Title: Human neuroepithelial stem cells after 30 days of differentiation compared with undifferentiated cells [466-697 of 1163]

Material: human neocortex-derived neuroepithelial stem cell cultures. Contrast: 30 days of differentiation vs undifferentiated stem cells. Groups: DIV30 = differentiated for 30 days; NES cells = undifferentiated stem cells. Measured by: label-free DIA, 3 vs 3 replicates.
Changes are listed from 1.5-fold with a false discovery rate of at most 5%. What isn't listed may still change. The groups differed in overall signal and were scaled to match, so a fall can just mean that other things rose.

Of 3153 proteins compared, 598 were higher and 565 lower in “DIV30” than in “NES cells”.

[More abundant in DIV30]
symbol	protein	factor	q
CMBL	Carboxymethylenebutenolidase homolog	3.1-fold	0.0002
HINT2	Adenosine 5'-monophosphoramidase HINT2	3.1-fold	0.005
PLEKHA7	Pleckstrin homology domain-containing family A member 7	3.1-fold	0.0008
GGH	Gamma-glutamyl hydrolase	3.1-fold	0.003
GLUD1	Glutamate dehydrogenase 1, mitochondrial	3.1-fold	0.0007
ALDH6A1	Methylmalonate-semialdehyde/malonate-semialdehyde dehydrogenase [acylating], mitochondrial	3-fold	0.004
MAP2	Microtubule-associated protein 2	3-fold	0.0007
PCCB	Propionyl-CoA carboxylase beta chain, mitochondrial	3-fold	0.0004
HSPA4L	Heat shock 70 kDa protein 4L	3-fold	0.0003
PRDX5	Peroxiredoxin-5, mitochondrial	3-fold	0.02
HS1BP3	HCLS1-binding protein 3	3-fold	0.02
PPA2	Inorganic pyrophosphatase 2, mitochondrial	2.9-fold	0.001
PSAP	Prosaposin	2.9-fold	0.0003
TRIM2	Tripartite motif-containing protein 2	2.9-fold	0.01
B4GAT1	Beta-1,4-glucuronyltransferase 1	2.9-fold	0.002
PRMT2	Protein arginine N-methyltransferase 2	2.9-fold	0.003
BPHL	Serine hydrolase BPHL	2.9-fold	0.01
PLCD1	1-phosphatidylinositol 4,5-bisphosphate phosphodiesterase delta-1	2.9-fold	0.0008
LIN7A	Protein lin-7 homolog A	2.9-fold	0.01
DCAKD	Dephospho-CoA kinase domain-containing protein	2.9-fold	0.003
PTPRZ1	Receptor-type tyrosine-protein phosphatase zeta	2.9-fold	0.001
PIR	Pirin	2.9-fold	0.0003
EPHX1	Epoxide hydrolase 1	2.9-fold	0.0002
AMPH	Amphiphysin	2.9-fold	0.0007
MACROD1	ADP-ribose glycohydrolase MACROD1	2.9-fold	0.04
TMX4	Thioredoxin-related transmembrane protein 4	2.8-fold	0.005
TP53BP1	TP53-binding protein 1	2.8-fold	0.004
EPPK1	Epiplakin	2.8-fold	0.003
HSDL2	Hydroxysteroid dehydrogenase-like protein 2	2.8-fold	0.003
AGK	Acylglycerol kinase, mitochondrial	2.8-fold	0.0003
IDH3G	Isocitrate dehydrogenase [NAD] subunit gamma, mitochondrial	2.8-fold	0.0008
RETSAT	All-trans-retinol 13,14-reductase	2.8-fold	0.0005
MACROH2A2	Core histone macro-H2A.2	2.8-fold	0.009
ACOT13	Acyl-coenzyme A thioesterase 13	2.8-fold	0.0008
CELSR1	Cadherin EGF LAG seven-pass G-type receptor 1	2.8-fold	0.0009
TMEM106B	Transmembrane protein 106B	2.8-fold	0.002
RPTOR	Regulatory-associated protein of mTOR	2.8-fold	0.02
POGLUT3	Protein O-glucosyltransferase 3	2.8-fold	0.03
DARS2	Aspartate--tRNA ligase, mitochondrial	2.8-fold	0.0003
ALDH7A1	Alpha-aminoadipic semialdehyde dehydrogenase	2.8-fold	0.0004
TTC38	Tetratricopeptide repeat protein 38	2.8-fold	0.009
MCCC2	Methylcrotonoyl-CoA carboxylase beta chain, mitochondrial	2.8-fold	0.03
PLPP3	Phospholipid phosphatase 3	2.7-fold	0.003
ETFDH	Electron transfer flavoprotein-ubiquinone oxidoreductase, mitochondrial	2.7-fold	0.006
PRKRA	Interferon-inducible double-stranded RNA-dependent protein kinase activator A	2.7-fold	0.0008
SLC30A9	Proton-coupled zinc antiporter SLC30A9, mitochondrial	2.7-fold	0.004
KPNA4	Importin subunit alpha-3	2.7-fold	0.05
DBT	Lipoamide acyltransferase component of branched-chain alpha-keto acid dehydrogenase complex, mitochondrial	2.7-fold	0.006
HARS2	Histidine--tRNA ligase, mitochondrial	2.7-fold	0.05
MT-CO2	Cytochrome c oxidase subunit 2	2.7-fold	0.05
MAP1A	Microtubule-associated protein 1A	2.7-fold	0.0003
HADHB	Trifunctional enzyme subunit beta, mitochondrial	2.7-fold	0.001
ACO2	Aconitate hydratase, mitochondrial	2.7-fold	0.004
DNAJB4	DnaJ homolog subfamily B member 4	2.7-fold	0.03
RUVBL1	RuvB-like 1	2.7-fold	0.0006
NAGA	Alpha-N-acetylgalactosaminidase	2.7-fold	0.01
SQOR	Sulfide:quinone oxidoreductase, mitochondrial	2.7-fold	0.03
GSTZ1	Maleylacetoacetate isomerase	2.7-fold	0.006
DECR1	2,4-dienoyl-CoA reductase [(3E)-enoyl-CoA-producing], mitochondrial	2.7-fold	0.002
ITM2C	Integral membrane protein 2C	2.6-fold	0.003
NDUFA11	NADH dehydrogenase [ubiquinone] 1 alpha subcomplex subunit 11	2.6-fold	0.03
IVD	Isovaleryl-CoA dehydrogenase, mitochondrial	2.6-fold	0.005
SYNM	Synemin	2.6-fold	0.0008
TSPAN3	Tetraspanin-3	2.6-fold	0.002
PCM1	Pericentriolar material 1 protein	2.6-fold	0.02
CBR1	Carbonyl reductase [NADPH] 1	2.6-fold	0.0006
GNAQ	Guanine nucleotide-binding protein G(q) subunit alpha	2.5-fold	0.01
CTSB	Cathepsin B	2.5-fold	0.002
DPYSL4	Dihydropyrimidinase-related protein 4	2.5-fold	0.001
RBBP9	Serine hydrolase RBBP9	2.5-fold	0.02
MAN2B2	Epididymis-specific alpha-mannosidase	2.5-fold	0.001
ETFA	Electron transfer flavoprotein subunit alpha, mitochondrial	2.5-fold	0.001
TARS2	Threonine--tRNA ligase, mitochondrial	2.5-fold	0.01
BLMH	Bleomycin hydrolase	2.5-fold	0.04
SARM1	NAD(+) hydrolase SARM1	2.5-fold	0.01
LRP1	Prolow-density lipoprotein receptor-related protein 1	2.5-fold	0.002
MTCH1	Mitochondrial carrier homolog 1	2.5-fold	0.001
TST	Thiosulfate sulfurtransferase	2.5-fold	0.006
REEP5	Receptor expression-enhancing protein 5	2.5-fold	0.005
GOLM1	Golgi membrane protein 1	2.5-fold	0.004
ARL8B	ADP-ribosylation factor-like protein 8B	2.5-fold	0.03
CLASP2	CLIP-associating protein 2	2.4-fold	0.001
PANK2	Pantothenate kinase 2, mitochondrial	2.4-fold	0.03
SCCPDH	Saccharopine dehydrogenase-like oxidoreductase	2.4-fold	0.001
SUMF2	Inactive C-alpha-formylglycine-generating enzyme 2	2.4-fold	0.03
SLC12A9	Solute carrier family 12 member 9	2.4-fold	0.01
NPC2	NPC intracellular cholesterol transporter 2	2.4-fold	0.002
FBXL20	F-box/LRR-repeat protein 20	2.4-fold	0.02
DHRS1	Dehydrogenase/reductase SDR family member 1	2.4-fold	0.002
HSPE1	10 kDa heat shock protein, mitochondrial	2.4-fold	0.001
SAMM50	Sorting and assembly machinery component 50 homolog	2.4-fold	0.01
ACADVL	Very long-chain specific acyl-CoA dehydrogenase, mitochondrial	2.4-fold	0.003
RAB23	Ras-related protein Rab-23	2.4-fold	0.02
PNPLA8	Calcium-independent phospholipase A2-gamma	2.4-fold	0.01
PDXP	Chronophin	2.4-fold	0.0009
ASPH	Aspartyl/asparaginyl beta-hydroxylase	2.4-fold	0.05
ETFB	Electron transfer flavoprotein subunit beta	2.4-fold	0.003
TP53RK	EKC/KEOPS complex subunit TP53RK	2.4-fold	0.03
GATD3	Glutamine amidotransferase-like class 1 domain-containing protein 3, mitochondrial	2.4-fold	0.007
COASY	Bifunctional coenzyme A synthase	2.4-fold	0.0008
GLT8D1	Glycosyltransferase 8 domain-containing protein 1	2.3-fold	0.01
ATP6V0A1	V-type proton ATPase 116 kDa subunit a 1	2.3-fold	0.004
GNAI1	Guanine nucleotide-binding protein G(i) subunit alpha-1	2.3-fold	0.04
FAHD2A	Oxaloacetate tautomerase FAHD2A, mitochondrial	2.3-fold	0.05
VPS39	Vam6/Vps39-like protein	2.3-fold	0.01
FNDC3A	Fibronectin type-III domain-containing protein 3A	2.3-fold	0.04
CNPY4	Protein canopy homolog 4	2.3-fold	0.006
ECI1	Enoyl-CoA delta isomerase 1, mitochondrial	2.3-fold	0.03
GCSH	Glycine cleavage system H protein, mitochondrial	2.3-fold	0.03
SOD1	Superoxide dismutase [Cu-Zn]	2.3-fold	0.001
TRIM25	E3 ubiquitin/ISG15 ligase TRIM25	2.3-fold	0.0008
PLEC	Plectin	2.3-fold	0.0009
VDAC3	Non-selective voltage-gated ion channel VDAC3	2.3-fold	0.0007
SLC4A2	Anion exchange protein 2	2.3-fold	0.05
ARHGAP12	Rho GTPase-activating protein 12	2.3-fold	0.03
RP2	Protein XRP2	2.3-fold	0.005

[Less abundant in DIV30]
gene	description	factor	q
TTLL12	Tubulin--tyrosine ligase-like protein 12	2.4-fold	0.002
CNBP	CCHC-type zinc finger nucleic acid binding protein	2.4-fold	0.002
ATP6V1G1	V-type proton ATPase subunit G 1	2.4-fold	0.05
YTHDF2	YTH domain-containing family protein 2	2.4-fold	0.001
H1-2	Histone H1.2	2.4-fold	0.004
PPAT	Amidophosphoribosyltransferase	2.4-fold	0.002
CAPG	Macrophage-capping protein	2.4-fold	0.007
GARS1	Glycine--tRNA ligase	2.4-fold	0.005
SNX12	Sorting nexin-12	2.4-fold	0.008
ARHGDIA	Rho GDP-dissociation inhibitor 1	2.4-fold	0.001
EML4	Echinoderm microtubule-associated protein-like 4	2.4-fold	0.007
CFL1	Cofilin-1	2.4-fold	0.001
ACACA	Acetyl-CoA carboxylase 1	2.4-fold	0.0007
FAT1	Protocadherin Fat 1	2.4-fold	0.01
EXOSC9	Exosome complex component RRP45	2.4-fold	0.003
NUP58	Nucleoporin p58/p45	2.4-fold	0.03
GFPT2	Glutamine--fructose-6-phosphate aminotransferase [isomerizing] 2	2.4-fold	0.0007
RFC4	Replication factor C subunit 4	2.4-fold	0.002
RANBP6	Ran-binding protein 6	2.3-fold	0.04
IRS2	Insulin receptor substrate 2	2.3-fold	0.002
TACC1	Transforming acidic coiled-coil-containing protein 1	2.3-fold	0.001
MYH10	Myosin-10	2.3-fold	0.008
ASF1A	Histone chaperone ASF1A	2.3-fold	0.004
RPL17	Large ribosomal subunit protein uL22	2.3-fold	0.004
RFC3	Replication factor C subunit 3	2.3-fold	0.005
ADSL	Adenylosuccinate lyase	2.3-fold	0.0006
WDR1	WD repeat-containing protein 1	2.3-fold	0.001
DTYMK	Thymidylate kinase	2.3-fold	0.0007
YBX1	Y-box-binding protein 1	2.3-fold	0.0004
SETD3	Actin-histidine N-methyltransferase	2.3-fold	0.02
EIF2A	Eukaryotic translation initiation factor 2A	2.3-fold	0.002
RPS25	Small ribosomal subunit protein eS25	2.3-fold	0.001
UROD	Uroporphyrinogen decarboxylase	2.3-fold	0.0005
CORO1C	Coronin-1C	2.3-fold	0.0009
ATP1A1	Sodium/potassium-transporting ATPase subunit alpha-1	2.3-fold	0.002
PIN4	Peptidyl-prolyl cis-trans isomerase NIMA-interacting 4	2.3-fold	0.003
LAMB2	Laminin subunit beta-2	2.3-fold	0.01
AGPS	Alkyldihydroxyacetonephosphate synthase, peroxisomal	2.3-fold	0.002
MANF	Mesencephalic astrocyte-derived neurotrophic factor	2.3-fold	0.01
CBFB	Core-binding factor subunit beta	2.3-fold	0.007
RPL38	Large ribosomal subunit protein eL38	2.3-fold	0.007
ANXA2	Annexin A2	2.3-fold	0.005
IGF2BP1	Insulin-like growth factor 2 mRNA-binding protein 1	2.3-fold	0.0007
NXN	Nucleoredoxin	2.3-fold	0.001
EEF1B2	Elongation factor 1-beta	2.3-fold	0.001
RPS26	Small ribosomal subunit protein eS26	2.2-fold	0.01
ACOT7	Cytosolic acyl coenzyme A thioester hydrolase	2.2-fold	0.0008
PPP1R7	Protein phosphatase 1 regulatory subunit 7	2.2-fold	0.006
MDC1	Mediator of DNA damage checkpoint protein 1	2.2-fold	0.02
PARVA	Alpha-parvin	2.2-fold	0.02
NTMT1	N-terminal Xaa-Pro-Lys N-methyltransferase 1	2.2-fold	0.006
ACSL3	Fatty acid CoA ligase Acsl3	2.2-fold	0.005
SARS1	Serine--tRNA ligase, cytoplasmic	2.2-fold	0.004
GSTO1	Glutathione S-transferase omega-1	2.2-fold	0.002
H1-3	Histone H1.3	2.2-fold	0.009
DPYS	Dihydropyrimidinase	2.2-fold	0.03
PFDN2	Prefoldin subunit 2	2.2-fold	0.001
RANGAP1	Ran GTPase-activating protein 1	2.2-fold	0.002
CAD	Multifunctional protein CAD	2.2-fold	0.002
IRF2BPL	Probable E3 ubiquitin-protein ligase IRF2BPL	2.2-fold	0.03
DRG1	Developmentally-regulated GTP-binding protein 1	2.2-fold	0.05
TXNDC17	Thioredoxin domain-containing protein 17	2.2-fold	0.003
COPE	Coatomer subunit epsilon	2.2-fold	0.04
RPLP2	Large ribosomal subunit protein P2	2.2-fold	0.002
HMBS	Porphobilinogen deaminase	2.2-fold	0.008
ENAH	Protein enabled homolog	2.2-fold	0.04
STMN1	Stathmin	2.2-fold	0.0008
MTHFD1	C-1-tetrahydrofolate synthase, cytoplasmic	2.2-fold	0.001
MYO1B	Unconventional myosin-Ib	2.1-fold	0.008
RPS7	Small ribosomal subunit protein eS7	2.1-fold	0.005
THUMPD3	tRNA (guanine(6)-N(2))-methyltransferase THUMP3	2.1-fold	0.02
EIF3J	Eukaryotic translation initiation factor 3 subunit J	2.1-fold	0.001
RPS21	Small ribosomal subunit protein eS21	2.1-fold	0.004
RAP1GDS1	Rap1 GTPase-GDP dissociation stimulator 1	2.1-fold	0.002
RHOC	Rho-related GTP-binding protein RhoC	2.1-fold	0.004
SEC61A1	Protein transport protein Sec61 subunit alpha isoform 1	2.1-fold	0.02
SACS	Sacsin	2.1-fold	0.006
ROCK1	Rho-associated protein kinase 1	2.1-fold	0.01
KPNA2	Importin subunit alpha-1	2.1-fold	0.03
PGM2L1	Glucose 1,6-bisphosphate synthase	2.1-fold	0.02
PITPNB	Phosphatidylinositol transfer protein beta isoform	2.1-fold	0.005
BPGM	Bisphosphoglycerate mutase	2.1-fold	0.004
PA2G4	Proliferation-associated protein 2G4	2.1-fold	0.001
IRGQ	Immunity-related GTPase family Q protein	2.1-fold	0.002
RFTN1	Raftlin	2.1-fold	0.004
SAR1A	Small COPII coat GTPase SAR1A	2.1-fold	0.002
TXLNA	Alpha-taxilin	2-fold	0.04
TNKS1BP1	182 kDa tankyrase-1-binding protein	2-fold	0.04
RPS19	Small ribosomal subunit protein eS19	2-fold	0.002
CYCS	Cytochrome c	2-fold	0.01
COPZ1	Coatomer subunit zeta-1	2-fold	0.01
RSL1D1	Ribosomal L1 domain-containing protein 1	2-fold	0.0009
PGRMC1	Membrane-associated progesterone receptor component 1	2-fold	0.008
RPS6KA2	Ribosomal protein S6 kinase alpha-2	2-fold	0.01
TARS1	Threonine--tRNA ligase 1, cytoplasmic	2-fold	0.001
MPST	3-mercaptopyruvate sulfurtransferase	2-fold	0.005
COLGALT1	Procollagen galactosyltransferase 1	2-fold	0.004
SEC61B	Protein transport protein Sec61 subunit beta	2-fold	0.008
MARCKSL1	MARCKS-related protein	2-fold	0.004
AHNAK	Neuroblast differentiation-associated protein AHNAK	2-fold	0.02
AFDN	Afadin	2-fold	0.02
PRRC2C	Protein PRRC2C	2-fold	0.004
GTPBP4	GTP-binding protein 4	2-fold	0.01
EIF4H	Eukaryotic translation initiation factor 4H	2-fold	0.006
NAA15	N-alpha-acetyltransferase 15, NatA auxiliary subunit	2-fold	0.001
PPP6R3	Serine/threonine-protein phosphatase 6 regulatory subunit 3	2-fold	0.009
ARPC3	Actin-related protein 2/3 complex subunit 3	2-fold	0.01
MESD	LRP chaperone MESD	2-fold	0.008
SQSTM1	Sequestosome-1	2-fold	0.005
ACTBL2	Beta-actin-like protein 2	2-fold	0.02
SRP9	Signal recognition particle 9 kDa protein	2-fold	0.005
TWF2	Twinfilin-2	2-fold	0.01
PODXL	Podocalyxin	2-fold	0.04
INA	Alpha-internexin	2-fold	0.04
TMEM109	Voltage-gated monoatomic cation channel TMEM109	2-fold	0.01
STK24	Serine/threonine-protein kinase 24	2-fold	0.005